# Zea mays A0A804LD34 Small ribosomal subunit protein uS2

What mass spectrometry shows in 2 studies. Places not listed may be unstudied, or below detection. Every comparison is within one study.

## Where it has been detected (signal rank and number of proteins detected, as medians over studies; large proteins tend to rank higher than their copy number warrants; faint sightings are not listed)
  leaf | rank 520 of 1400 (2 studies, 310 to 740)

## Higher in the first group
  PEG osmotic stress vs control in tolerant line, in leaves of popcorn maize seedlings of the osmotic-tolerant inbred line 1824-2: 2.2x (n=3)
  PEG osmotic stress vs control in sensitive line, in leaves of popcorn maize seedlings of the osmotic-sensitive inbred line 1877-3: 1.7x (n=3)